LSM7 homolog, U6 small nuclear RNA and mRNA degradation associated (LSM7), Sus scrofa [A0A5G2QW54]

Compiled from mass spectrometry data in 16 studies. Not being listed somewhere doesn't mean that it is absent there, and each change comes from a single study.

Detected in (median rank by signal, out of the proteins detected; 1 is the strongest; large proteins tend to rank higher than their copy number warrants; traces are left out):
  liver	#1200 of 5600 (1 study)
  pancreatic ductal organoids	#1500 of 8300 (1 study)
  longissimus dorsi muscle	#1200 of 5100 (1 study)
  pancreas	#1400 of 6900 (1 study)
  peripheral blood mononuclear cells	#930 of 2800 (1 study)
  lung	#1300 of 4600 (1 study)
  fermented sausage (Sus scrofa with Lactococcus lactis)	#1200 of 1900 (1 study)
  proximal colon	#1800 of 3500 (1 study)
  endometrium	#2200 of 5100 (1 study)
  lung upper lobe	#1700 of 2900 (1 study)
  airway leukocytes	#1600 of 2400 (1 study)
  lung lower lobe	#1800 of 3200 (1 study)
  distal colon	#2000 of 3200 (1 study)
  cecum	#2100 of 3500 (1 study)
  heart left ventricle	#2100 of 3500 (1 study)
  granulosa cells	#2400 of 4300 (1 study)
  lung	#2400 of 4200 (2 studies, 1300 to 3500)
  left ventricle	#2700 of 5000 (1 study)
  right ventricle	#2900 of 5000 (1 study)
  cerebral cortex	#2800 of 4600 (1 study)
  left atrium	#3300 of 5200 (1 study)
  right atrium	#3400 of 5200 (1 study)
  caudate nucleus	#3400 of 5100 (1 study)

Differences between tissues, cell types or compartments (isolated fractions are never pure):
  gastrointestinal mucus of adult pig; jejunum vs proximal colon: 1.4x higher (n=3)